Chrm2, Muscarinic acetylcholine receptor M2, Mus musculus

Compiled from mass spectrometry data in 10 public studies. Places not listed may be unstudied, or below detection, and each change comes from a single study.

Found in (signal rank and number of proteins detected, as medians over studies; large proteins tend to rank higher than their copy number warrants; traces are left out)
nucleus pulposus; rank 2200 of 4300 (1 study)
left atrium; rank 2900 of 5500 (1 study)
right atrium; rank 3300 of 5500 (1 study)
heart; rank 4000 of 5900 (1 study)
brain; rank 5600 of 9900 (1 study)
thalamus; rank 5700 of 8800 (1 study)

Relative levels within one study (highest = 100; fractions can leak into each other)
left atrium 100, right atrium 88, right ventricle 24, left ventricle 21

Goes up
brain of C57BL/6J mice; 4 weeks vs 1 week of age: 2.4× (n=9)
hypothalamus of male diet-induced obese C57BL/6J mice; GLP-1RA vs vehicle: 1.9× (n=5)

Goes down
lung tissue of mice; bleomycin-induced fibrosis at day 28 vs healthy day 0: 1.9× (n=4)

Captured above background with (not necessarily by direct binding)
streptavidin pull-downs from brainstem of adult mice; TH-Cre;Rosa26-TurboID biotinylated-protein pull-down vs wild-type without TurboID: quantified only in TurboID mice (n=3)

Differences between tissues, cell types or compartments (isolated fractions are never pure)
heart tissue of mice; left atrium vs left ventricle: 4.8× higher (n=3)
heart tissue of mice; right atrium vs right ventricle: 3.7× higher (n=3)

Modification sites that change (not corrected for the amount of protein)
S232 phosphorylation (Q9ERZ4): left ventricle tissue of adult mice; enalapril and metoprolol vs saline, in sham-operated mice: 4.3× higher (n=6)